## Cyp12c1 – Probable cytochrome P450 12c1, mitochondrial, Drosophila melanogaster [Q9VVR9]

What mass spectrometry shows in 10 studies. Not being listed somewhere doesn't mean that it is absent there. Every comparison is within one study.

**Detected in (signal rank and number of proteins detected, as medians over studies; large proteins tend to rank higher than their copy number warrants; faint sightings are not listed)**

• midgut — #590 of 1400 (3 studies, 480 to 910)
• larva — #2100 of 5100 (2 studies, 930 to 3300)
• S2R+ cells — #2000 of 4200 (1 study)
• head — #2800 of 5800 (2 studies, 2200 to 3400)
• prepupa — #4600 of 6900 (1 study)

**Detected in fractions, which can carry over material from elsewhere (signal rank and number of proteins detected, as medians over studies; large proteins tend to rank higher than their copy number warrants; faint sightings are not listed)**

• S2 cells, lipid droplets — #1000 of 4100 (1 study)

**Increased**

• P. entomophila infection (6 h) vs uninfected, in dissected guts of adult male Drosophila melanogaster: 1.5-fold (n=5)
• P. entomophila infection (16 h) vs uninfected, in dissected guts of adult female Drosophila melanogaster: 2.5-fold (n=5)

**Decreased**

• Lsp2 RNAi vs lacZ RNAi control, in adult female Drosophila melanogaster at day 4: 1.7-fold (n=6)